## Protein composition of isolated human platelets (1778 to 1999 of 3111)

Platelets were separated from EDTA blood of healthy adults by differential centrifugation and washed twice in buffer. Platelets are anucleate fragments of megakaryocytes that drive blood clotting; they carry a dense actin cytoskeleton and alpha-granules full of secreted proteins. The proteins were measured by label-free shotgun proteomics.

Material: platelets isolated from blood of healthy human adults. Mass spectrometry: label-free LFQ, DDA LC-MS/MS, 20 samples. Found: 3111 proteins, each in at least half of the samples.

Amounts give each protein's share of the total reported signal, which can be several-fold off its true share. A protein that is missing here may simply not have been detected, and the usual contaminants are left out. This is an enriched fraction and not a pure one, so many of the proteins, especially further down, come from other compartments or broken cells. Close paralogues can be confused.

| Rank | Gene name | Name | Amount (ppm) | Detected in | Known location |
| --- | --- | --- | --- | --- | --- |
| 1778 | GOLPH3 | Golgi phosphoprotein 3 | 14 | 13/20 | Golgi and mitochondrion |
| 1779 | MAP4K2 | Mitogen-activated protein kinase kinase kinase kinase 2 | 14 | 20/20 | cytoplasm and basolateral cell membrane |
| 1780 | SNX17 | Sorting nexin-17 | 14 | 20/20 | cytoplasm and early endosome |
| 1781 | GGPS1 | Geranylgeranyl pyrophosphate synthase | 14 | 17/20 | cytoplasm and perinuclear region |
| 1782 | CA1 | Carbonic anhydrase 1 | 14 | 19/20 | cytoplasm |
| 1783 | NFKB1 | Nuclear factor NF-kappa-B p105 subunit | 14 | 20/20 | cytoplasm and nucleus |
| 1784 | DNAJB2 | DnaJ homolog subfamily B member 2 | 14 | 20/20 | cytoplasm and nucleus |
| 1785 | EIF3K | Eukaryotic translation initiation factor 3 subunit K | 14 | 20/20 | nucleus and cytoplasm |
| 1786 | VPS35L | VPS35 endosomal protein-sorting factor-like | 14 | 20/20 | membrane and endosome |
| 1787 | UBAP2L | Ubiquitin-associated protein 2-like | 13 | 20/20 | nucleus and chromosome |
| 1788 | PPAT | Amidophosphoribosyltransferase | 13 | 20/20 |  |
| 1789 | LAMB1 | Laminin subunit beta-1 | 13 | 20/20 | secreted and extracellular space |
| 1790 | MAP2K4 | Dual specificity mitogen-activated protein kinase kinase 4 | 13 | 20/20 | cytoplasm and nucleus |
| 1791 | FOCAD | Focadhesin | 13 | 20/20 | cell junction and focal adhesion |
| 1792 | RNF11 | RING finger protein 11 | 13 | 20/20 | early endosome and recycling endosome |
| 1793 | FHL2 | Four and a half LIM domains protein 2 | 13 | 17/20 | cytoplasm and nucleus |
| 1794 | MARK2 | Serine/threonine-protein kinase MARK2 | 13 | 20/20 | cell membrane and cytoplasm |
| 1795 | LANCL1 | Glutathione S-transferase LANCL1 | 13 | 20/20 | cytoplasm and cell membrane |
| 1796 | ZC3HAV1L | Zinc finger CCCH-type antiviral protein 1-like | 13 | 20/20 |  |
| 1797 | NDUFS6 | NADH dehydrogenase [ubiquinone] iron-sulfur protein 6, mitochondrial | 13 | 18/20 | mitochondrion |
| 1798 | TBC1D9B | TBC1 domain family member 9B | 13 | 20/20 | membrane |
| 1799 | NARS1 | Asparagine--tRNA ligase, cytoplasmic | 13 | 20/20 | cytoplasm |
| 1800 | TRAP1 | Heat shock protein 75 kDa, mitochondrial | 13 | 20/20 | mitochondrion |
| 1801 | PTGES2 | Prostaglandin E synthase 2 | 13 | 18/20 | Golgi and cytoplasm |
| 1802 | NDUFV3 | NADH dehydrogenase [ubiquinone] flavoprotein 3, mitochondrial | 13 | 20/20 | mitochondrion |
| 1803 | ATP1B3 | Sodium/potassium-transporting ATPase subunit beta-3 | 13 | 19/20 | apical cell membrane and basolateral cell membrane |
| 1804 | DRG2 | Developmentally-regulated GTP-binding protein 2 | 13 | 20/20 | nucleus and cytoplasm |
| 1805 | CD82 | CD82 antigen | 13 | 19/20 | cell membrane and cytoplasmic vesicle |
| 1806 | TRAFD1 | TRAF-type zinc finger domain-containing protein 1 | 13 | 20/20 |  |
| 1807 | EMC1 | ER membrane protein complex subunit 1 | 13 | 20/20 | endoplasmic reticulum |
| 1808 | EIF4A2 | Eukaryotic initiation factor 4A-II | 13 | 20/20 |  |
| 1809 | PREB | Guanine nucleotide-exchange factor SEC12 | 13 | 20/20 | endoplasmic reticulum and nucleus |
| 1810 | GALNT1 | Polypeptide N-acetylgalactosaminyltransferase 1 | 13 | 19/20 | Golgi and secreted |
| 1811 | NAA15 | N-alpha-acetyltransferase 15, NatA auxiliary subunit | 13 | 20/20 | cytoplasm and nucleus |
| 1812 | PPIL1 | Peptidyl-prolyl cis-trans isomerase-like 1 | 13 | 17/20 | nucleus |
| 1813 | ABRAXAS2 | BRISC complex subunit Abraxas 2 | 13 | 20/20 | cytoplasm and nucleus |
| 1814 | WDR13 | WD repeat-containing protein 13 | 13 | 19/20 | nucleus |
| 1815 | TECR | Very-long-chain enoyl-CoA reductase | 13 | 18/20 | endoplasmic reticulum |
| 1816 | BSDC1 | BSD domain-containing protein 1 | 13 | 20/20 |  |
| 1817 | OSBPL2 | Oxysterol-binding protein-related protein 2 | 13 | 19/20 | cytoplasm and cytosol |
| 1818 | CELF2 | CUGBP Elav-like family member 2 | 13 | 19/20 | nucleus and cytoplasm |
| 1819 | UBL4A | Ubiquitin-like protein 4A | 13 | 20/20 | cytoplasm and cytosol |
| 1820 | GRK5 | G protein-coupled receptor kinase 5 | 13 | 20/20 | cytoplasm and nucleus |
| 1821 | PTPRB/PTPRO | Receptor-type tyrosine-protein phosphatase beta | 13 | 15/20 | membrane |
| 1822 | MFSD6 | Major facilitator superfamily domain-containing protein 6 | 13 | 20/20 | membrane |
| 1823 | OPHN1 | Oligophrenin-1 | 13 | 20/20 | postsynapse and presynapse |
| 1824 | SORT1 | Sortilin | 13 | 20/20 | Golgi and endosome membrane |
| 1825 | BROX | BRO1 domain-containing protein BROX | 13 | 20/20 | nucleus |
| 1826 | PITHD1 | PITH domain-containing protein 1 | 13 | 20/20 | cytoplasm |
| 1827 | HERC4 | Probable E3 ubiquitin-protein ligase HERC4 | 13 | 20/20 | cytoplasm and cytosol |
| 1828 | ARHGAP35 | Rho GTPase-activating protein 35 | 13 | 20/20 | cytoplasm and cytoskeleton |
| 1829 | DUSP23 | Dual specificity protein phosphatase 23 | 13 | 20/20 | cytoplasm and cytosol |
| 1830 | BIRC6 | Dual E2 ubiquitin-conjugating enzyme/E3 ubiquitin-protein ligase BIRC6 | 13 | 20/20 | Golgi and endosome |
| 1831 | PFDN2 | Prefoldin subunit 2 | 13 | 18/20 | nucleus and cytoplasm |
| 1832 | ANKMY2 | Ankyrin repeat and MYND domain-containing protein 2 | 13 | 19/20 | cell projection and cilium |
| 1833 | CARD19 | Caspase recruitment domain-containing protein 19 | 13 | 20/20 | nucleus and endoplasmic reticulum |
| 1834 | RNF123 | E3 ubiquitin-protein ligase RNF123 | 13 | 12/20 | cytoplasm |
| 1835 | STAMBP | STAM-binding protein | 13 | 20/20 | nucleus and membrane |
| 1836 | LRRC57 | Leucine-rich repeat-containing protein 57 | 13 | 20/20 | membrane |
| 1837 | EIF2B3 | Translation initiation factor eIF2B subunit gamma | 13 | 20/20 | cytoplasm and cytosol |
| 1838 | ALDH9A1 | 4-trimethylaminobutyraldehyde dehydrogenase | 13 | 16/20 | cytoplasm and cytosol |
| 1839 | NT5C | 5'(3')-deoxyribonucleotidase, cytosolic type | 13 | 19/20 | cytoplasm |
| 1840 | SAMD9 | Sterile alpha motif domain-containing protein 9 | 13 | 20/20 | cytoplasm |
| 1841 | UBE4A | Ubiquitin conjugation factor E4 A | 13 | 20/20 | cytoplasm |
| 1842 | LDLRAP1 | Low density lipoprotein receptor adapter protein 1 | 13 | 16/20 | cytoplasm |
| 1843 | FUT8 | Alpha-(1,6)-fucosyltransferase | 13 | 20/20 | Golgi |
| 1844 | GCC2 | GRIP and coiled-coil domain-containing protein 2 | 13 | 20/20 | cytoplasm and Golgi |
| 1845 | ALDH18A1 | Delta-1-pyrroline-5-carboxylate synthase | 13 | 20/20 | mitochondrion |
| 1846 | SNAPIN | SNARE-associated protein Snapin | 12 | 16/20 | membrane and cytoplasm |
| 1847 | CLCC1 | Chloride channel CLIC-like protein 1 | 12 | 20/20 | endoplasmic reticulum |
| 1848 | SYNRG | Synergin gamma | 12 | 20/20 | cytoplasm and Golgi |
| 1849 | ANXA2/ANXA2P2 | Annexin A2 | 12 | 17/20 | secreted and extracellular space |
| 1850 | PRTFDC1 | Phosphoribosyltransferase domain-containing protein 1 | 12 | 19/20 |  |
| 1851 | GOT1 | Aspartate aminotransferase, cytoplasmic | 12 | 20/20 | cytoplasm |
| 1852 | HNRNPF | Heterogeneous nuclear ribonucleoprotein F | 12 | 20/20 | nucleus and nucleoplasm |
| 1853 | PCCA | Propionyl-CoA carboxylase alpha chain, mitochondrial | 12 | 20/20 | mitochondrion |
| 1854 | TBC1D22A | TBC1 domain family member 22A | 12 | 20/20 |  |
| 1855 | FAF1 | FAS-associated factor 1 | 12 | 20/20 | nucleus |
| 1856 | SSH3 | Protein phosphatase Slingshot homolog 3 | 12 | 20/20 | cytoplasm and cytoskeleton |
| 1857 | FRYL | Protein furry homolog-like | 12 | 20/20 |  |
| 1858 | GBA1 | Lysosomal acid glucosylceramidase | 12 | 13/20 | lysosome |
| 1859 | STAM2 | Signal transducing adapter molecule 2 | 12 | 20/20 | cytoplasm and early endosome membrane |
| 1860 | EZR | Ezrin | 12 | 18/20 | apical cell membrane and cell projection |
| 1861 | SDC4 | Syndecan-4 | 12 | 20/20 | membrane and secreted |
| 1862 | UBA5 | Ubiquitin-like modifier-activating enzyme 5 | 12 | 19/20 | cytoplasm and nucleus |
| 1863 | CYB5A | Cytochrome b5 | 12 | 20/20 | endoplasmic reticulum and microsome membrane |
| 1864 | PRMT5 | Protein arginine N-methyltransferase 5 | 12 | 20/20 | cytoplasm and nucleus |
| 1865 | LRCH4 | Leucine-rich repeat and calponin homology domain-containing protein 4 | 12 | 20/20 | cell membrane |
| 1866 | CYP20A1 | Cytochrome P450 20A1 | 12 | 20/20 | membrane |
| 1867 | SIRT2 | NAD-dependent protein deacetylase sirtuin-2 | 12 | 20/20 | nucleus and cytoplasm |
| 1868 | RIPK1 | Receptor-interacting serine/threonine-protein kinase 1 | 12 | 20/20 | cytoplasm and cell membrane |
| 1869 | PLEKHF2 | Pleckstrin homology domain-containing family F member 2 | 12 | 19/20 | early endosome membrane and endoplasmic reticulum |
| 1870 | AZGP1 | Zinc-alpha-2-glycoprotein | 12 | 20/20 | secreted |
| 1871 | MICU1 | Calcium uptake protein 1, mitochondrial | 12 | 20/20 | mitochondrion |
| 1872 | IDE | Insulin-degrading enzyme | 12 | 20/20 | cytoplasm and cytosol |
| 1873 | MYH10 | Myosin-10 | 12 | 20/20 | cell projection and lamellipodium |
| 1874 | GCN1 | Stalled ribosome sensor GCN1 | 12 | 20/20 | cytoplasm |
| 1875 | IDH3B | Isocitrate dehydrogenase [NAD] subunit beta, mitochondrial | 12 | 20/20 | mitochondrion |
| 1876 | SVIP | Small VCP/p97-interacting protein | 12 | 18/20 | membrane and smooth endoplasmic reticulum membrane |
| 1877 | PPP1R2/PPP1R2B | Protein phosphatase inhibitor 2 | 12 | 20/20 |  |
| 1878 | DMXL1 | DmX-like protein 1 | 12 | 20/20 |  |
| 1879 | RCN2 | Reticulocalbin-2 | 12 | 20/20 | endoplasmic reticulum |
| 1880 | QSOX1 | Sulfhydryl oxidase 1 | 12 | 20/20 | Golgi and secreted |
| 1881 | MCTS1 | Malignant T-cell-amplified sequence 1 | 12 | 19/20 | cytoplasm |
| 1882 | ARMC8 | Armadillo repeat-containing protein 8 | 12 | 20/20 | nucleus and cytoplasm |
| 1883 | ERC2 | ERC protein 2 | 12 | 20/20 | cytoplasm and synapse |
| 1884 | CUL4A | Cullin-4A | 12 | 20/20 |  |
| 1885 | PYGM | Glycogen phosphorylase, muscle form | 12 | 13/20 |  |
| 1886 | SLC35D3 | Solute carrier family 35 member D3 | 12 | 20/20 | cytoplasmic vesicle and secretory vesicle |
| 1887 | PPME1 | Protein phosphatase methylesterase 1 | 12 | 19/20 |  |
| 1888 | EIF6 | Eukaryotic translation initiation factor 6 | 12 | 20/20 | cytoplasm and nucleus |
| 1889 | ACSL3 | Fatty acid CoA ligase Acsl3 | 12 | 20/20 | mitochondrion and peroxisome |
| 1890 | ARHGEF1 | Rho guanine nucleotide exchange factor 1 | 12 | 20/20 | cytoplasm and membrane |
| 1891 | CCDC9B | Coiled-coil domain-containing protein 9B | 12 | 20/20 |  |
| 1892 | ARFGEF2 | Brefeldin A-inhibited guanine nucleotide-exchange protein 2 | 12 | 20/20 | cytoplasm and membrane |
| 1893 | ISYNA1 | Inositol-3-phosphate synthase 1 | 12 | 20/20 | cytoplasm |
| 1894 | CCM2 | Cerebral cavernous malformations 2 protein | 12 | 20/20 | cytoplasm |
| 1895 | NEK7 | Serine/threonine-protein kinase Nek7 | 12 | 19/20 | nucleus and cytoplasm |
| 1896 | ANKLE2 | Ankyrin repeat and LEM domain-containing protein 2 | 12 | 20/20 | endoplasmic reticulum |
| 1897 | DENND4A | C-myc promoter-binding protein | 12 | 20/20 | nucleus |
| 1898 | KCNAB2 | Voltage-gated potassium channel subunit beta-2 | 12 | 13/20 | cytoplasm and membrane |
| 1899 | PAFAH1B3 | Platelet-activating factor acetylhydrolase IB subunit alpha1 | 12 | 20/20 | cytoplasm |
| 1900 | TRAM1 | Translocating chain-associated membrane protein 1 | 12 | 19/20 | endoplasmic reticulum |
| 1901 | MBLAC2 | Acyl-coenzyme A thioesterase MBLAC2 | 12 | 20/20 | endoplasmic reticulum and cell membrane |
| 1902 | OTULIN | Ubiquitin thioesterase otulin | 12 | 20/20 | cytoplasm |
| 1903 | TSTD1 | Thiosulfate:glutathione sulfurtransferase | 12 | 19/20 | cytoplasm and perinuclear region |
| 1904 | ERLIN2 | Erlin-2 | 12 | 20/20 | endoplasmic reticulum |
| 1905 | STRIP2 | Striatin-interacting protein 2 | 12 | 20/20 | cytoplasm |
| 1906 | DUSP22 | Dual specificity protein phosphatase 22 | 12 | 20/20 | cytoplasm |
| 1907 | PTPN23 | Tyrosine-protein phosphatase non-receptor type 23 | 12 | 20/20 | nucleus and cytoplasm |
| 1908 | YES1 | Tyrosine-protein kinase Yes | 12 | 20/20 | cell membrane and cytoplasm |
| 1909 | MAP1S | Microtubule-associated protein 1S | 12 | 20/20 | nucleus and cytoplasm |
| 1910 | GRK2 | Beta-adrenergic receptor kinase 1 | 12 | 20/20 | cytoplasm and cell membrane |
| 1911 | RFTN1 | Raftlin | 12 | 20/20 | cell membrane and cytoplasm |
| 1912 | MTX1 | Metaxin-1 | 11 | 20/20 | membrane and mitochondrion |
| 1913 | NSDHL | Sterol-4-alpha-carboxylate 3-dehydrogenase, decarboxylating | 11 | 20/20 | endoplasmic reticulum and lipid droplet |
| 1914 | NAA25 | N-alpha-acetyltransferase 25, NatB auxiliary subunit | 11 | 17/20 | cytoplasm |
| 1915 | SH3PXD2A | SH3 and PX domain-containing protein 2A | 11 | 20/20 | cytoplasm and cell projection |
| 1916 | UBXN6 | UBX domain-containing protein 6 | 11 | 15/20 | cytoplasm and cytosol |
| 1917 | PDXDC1 | Pyridoxal-dependent decarboxylase domain-containing protein 1 | 11 | 20/20 |  |
| 1918 | EIF3H | Eukaryotic translation initiation factor 3 subunit H | 11 | 20/20 | cytoplasm |
| 1919 | CTBS | Di-N-acetylchitobiase | 11 | 15/20 | lysosome |
| 1920 | PIP5K1C | Phosphatidylinositol 4-phosphate 5-kinase type-1 gamma | 11 | 20/20 | cell membrane and endomembrane system |
| 1921 | MDP1 | Magnesium-dependent phosphatase 1 | 11 | 17/20 |  |
| 1922 | STAM | Signal transducing adapter molecule 1 | 11 | 15/20 | cytoplasm and early endosome membrane |
| 1923 | TBC1D23 | TBC1 domain family member 23 | 11 | 19/20 | Golgi and cytoplasmic vesicle |
| 1924 | CPOX | Oxygen-dependent coproporphyrinogen-III oxidase, mitochondrial | 11 | 20/20 | mitochondrion |
| 1925 | MGST3 | Glutathione S-transferase 3, mitochondrial | 11 | 13/20 | mitochondrion |
| 1926 | HIBADH | 3-hydroxyisobutyrate dehydrogenase, mitochondrial | 11 | 20/20 | mitochondrion |
| 1927 | DUT | Deoxyuridine 5'-triphosphate nucleotidohydrolase, mitochondrial | 11 | 20/20 | nucleus and mitochondrion |
| 1928 | EIF1 | Eukaryotic translation initiation factor 1 | 11 | 19/20 | cytoplasm |
| 1929 | NAA50 | N-alpha-acetyltransferase 50 | 11 | 20/20 | cytoplasm and nucleus |
| 1930 | METAP2 | Methionine aminopeptidase 2 | 11 | 20/20 | cytoplasm |
| 1931 | NADSYN1 | Glutamine-dependent NAD(+) synthetase | 11 | 19/20 |  |
| 1932 | ARSA | Arylsulfatase A | 11 | 19/20 | endoplasmic reticulum and lysosome |
| 1933 | BAG5 | BAG family molecular chaperone regulator 5 | 11 | 20/20 |  |
| 1934 | KANK2 | KN motif and ankyrin repeat domain-containing protein 2 | 11 | 20/20 | cytoplasm and mitochondrion |
| 1935 | MBOAT2 | Membrane-bound glycerophospholipid O-acyltransferase 2 | 11 | 20/20 | endoplasmic reticulum |
| 1936 | GSDMD | Gasdermin-D | 11 | 18/20 | cytoplasm and cytosol |
| 1937 | ENOPH1 | Enolase-phosphatase E1 | 11 | 19/20 | cytoplasm and nucleus |
| 1938 | NFX1 | Transcriptional repressor NF-X1 | 11 | 20/20 | nucleus |
| 1939 | RAB30 | Ras-related protein Rab-30 | 11 | 19/20 | membrane and Golgi |
| 1940 | RAB2B | Ras-related protein Rab-2B | 11 | 18/20 | cell membrane and endoplasmic reticulum |
| 1941 | APOC2 | Apolipoprotein C-II | 11 | 17/20 | secreted |
| 1942 | XPO6 | Exportin-6 | 11 | 15/20 | nucleus and cytoplasm |
| 1943 | NDUFB10 | NADH dehydrogenase [ubiquinone] 1 beta subcomplex subunit 10 | 11 | 16/20 | mitochondrion |
| 1944 | GABARAPL2 | Gamma-aminobutyric acid receptor-associated protein-like 2 | 11 | 20/20 | cytoplasmic vesicle and autophagosome |
| 1945 | ARFIP1 | Arfaptin-1 | 11 | 20/20 | Golgi |
| 1946 | RAB11A | Ras-related protein Rab-11A | 11 | 19/20 | cell membrane and endosome membrane |
| 1947 | ARPC5L | Actin-related protein 2/3 complex subunit 5-like protein | 11 | 20/20 | cytoplasm and cytoskeleton |
| 1948 | YKT6 | Synaptobrevin homolog YKT6 | 11 | 20/20 | cytoplasm and cytosol |
| 1949 | ANAPC1 | Anaphase-promoting complex subunit 1 | 11 | 16/20 |  |
| 1950 | FKBP8 | Peptidyl-prolyl cis-trans isomerase FKBP8 | 11 | 20/20 | mitochondrion |
| 1951 | CYLD | Ubiquitin carboxyl-terminal hydrolase CYLD | 11 | 20/20 | cytoplasm and perinuclear region |
| 1952 | ALDH7A1 | Alpha-aminoadipic semialdehyde dehydrogenase | 11 | 20/20 | cytoplasm and cytosol |
| 1953 | LAMTOR3 | Ragulator complex protein LAMTOR3 | 11 | 15/20 | late endosome membrane |
| 1954 | PPP6C | Serine/threonine-protein phosphatase 6 catalytic subunit | 11 | 20/20 | mitochondrion and cytoplasm |
| 1955 | RABGEF1 | Rab5 GDP/GTP exchange factor | 11 | 20/20 | cytoplasm and early endosome |
| 1956 | SMAP1 | Stromal membrane-associated protein 1 | 11 | 20/20 | cell membrane |
| 1957 | MYADM | Myeloid-associated differentiation marker | 11 | 20/20 | membrane |
| 1958 | EDC4 | Enhancer of mRNA-decapping protein 4 | 11 | 20/20 | cytoplasm and p-body |
| 1959 | XIRP2 | Xin actin-binding repeat-containing protein 2 | 11 | 19/20 | cell junction |
| 1960 | HPX | Hemopexin | 11 | 20/20 | secreted |
| 1961 | NACA | Nascent polypeptide-associated complex subunit alpha, muscle-specific form | 11 | 20/20 | cytoplasm and nucleus |
| 1962 | PMPCA | Mitochondrial-processing peptidase subunit alpha | 11 | 20/20 | mitochondrion |
| 1963 | TPD52 | Tumor protein D52 | 11 | 17/20 |  |
| 1964 | ASCC3 | Activating signal cointegrator 1 complex subunit 3 | 11 | 20/20 | nucleus and cytoplasm |
| 1965 | NDUFA8 | NADH dehydrogenase [ubiquinone] 1 alpha subcomplex subunit 8 | 11 | 20/20 | mitochondrion |
| 1966 | MAP2K1 | Dual specificity mitogen-activated protein kinase kinase 1 | 11 | 19/20 | cytoplasm and cytoskeleton |
| 1967 | CAMK2G | Calcium/calmodulin-dependent protein kinase type II subunit gamma | 11 | 19/20 | sarcoplasmic reticulum membrane |
| 1968 | S100A8 | Protein S100-A8 | 11 | 19/20 | secreted and cytoplasm |
| 1969 | DARS2 | Aspartate--tRNA ligase, mitochondrial | 11 | 19/20 | mitochondrion |
| 1970 | UBA3 | NEDD8-activating enzyme E1 catalytic subunit | 11 | 19/20 |  |
| 1971 | DNAJB1 | DnaJ homolog subfamily B member 1 | 11 | 20/20 | cytoplasm and nucleus |
| 1972 | RANGAP1 | Ran GTPase-activating protein 1 | 11 | 20/20 | cytoplasm and nucleus |
| 1973 | DPM1 | Dolichol-phosphate mannosyltransferase subunit 1 | 11 | 20/20 | endoplasmic reticulum |
| 1974 | SPRYD7 | SPRY domain-containing protein 7 | 11 | 20/20 |  |
| 1975 | EXOC3L2 | Exocyst complex component 3-like protein 2 | 11 | 20/20 |  |
| 1976 | THOP1 | Thimet oligopeptidase | 11 | 20/20 | cytoplasm |
| 1977 | HEATR5A | HEAT repeat-containing protein 5A | 11 | 20/20 |  |
| 1978 | AGK | Acylglycerol kinase, mitochondrial | 11 | 19/20 | mitochondrion |
| 1979 | QDPR | Dihydropteridine reductase | 11 | 19/20 |  |
| 1980 | PCCB | Propionyl-CoA carboxylase beta chain, mitochondrial | 11 | 20/20 | mitochondrion |
| 1981 | C4BPA | C4b-binding protein alpha chain | 11 | 19/20 | secreted |
| 1982 | SNX30 | Sorting nexin-30 | 11 | 19/20 | early endosome membrane |
| 1983 | CHMP4A | Charged multivesicular body protein 4A | 11 | 20/20 |  |
| 1984 | DYNC1I2 | Cytoplasmic dynein 1 intermediate chain 2 | 11 | 18/20 | cytoplasm and cytoskeleton |
| 1985 | ATP6V1E1 | V-type proton ATPase subunit E 1 | 11 | 20/20 | apical cell membrane and cytoplasmic vesicle |
| 1986 | GOLGA3 | Golgin subfamily A member 3 | 11 | 20/20 | cytoplasm and Golgi |
| 1987 | HNRNPA2B1 | Heterogeneous nuclear ribonucleoproteins A2/B1 | 11 | 20/20 | nucleus and nucleoplasm |
| 1988 | EPDR1 | Mammalian ependymin-related protein 1 | 11 | 18/20 | lysosome and secreted |
| 1989 | EIF3M | Eukaryotic translation initiation factor 3 subunit M | 10 | 20/20 | cytoplasm |
| 1990 | GOLIM4 | Golgi integral membrane protein 4 | 10 | 20/20 | Golgi and endosome membrane |
| 1991 | SMAP2 | Stromal membrane-associated protein 2 | 10 | 20/20 | cytoplasm |
| 1992 | PITPNA | Phosphatidylinositol transfer protein alpha isoform | 10 | 20/20 | cytoplasm and nucleus |
| 1993 | EIF3C/EIF3CL | Eukaryotic translation initiation factor 3 subunit C | 10 | 20/20 | cytoplasm |
| 1994 | CCNY | Cyclin-Y | 10 | 20/20 | cell membrane and nucleus |
| 1995 | LRCH1 | Leucine-rich repeat and calponin homology domain-containing protein 1 | 10 | 20/20 | cytoplasm |
| 1996 | CHKB | Choline/ethanolamine kinase | 10 | 20/20 |  |
| 1997 | HIF1AN | Hypoxia-inducible factor 1-alpha inhibitor | 10 | 14/20 | nucleus and cytoplasm |
| 1998 | LRRC32 | Transforming growth factor beta activator LRRC32 | 10 | 17/20 | cell membrane and cell surface |
| 1999 | TRAPPC4 | Trafficking protein particle complex subunit 4 | 10 | 20/20 | postsynaptic cell membrane and Golgi |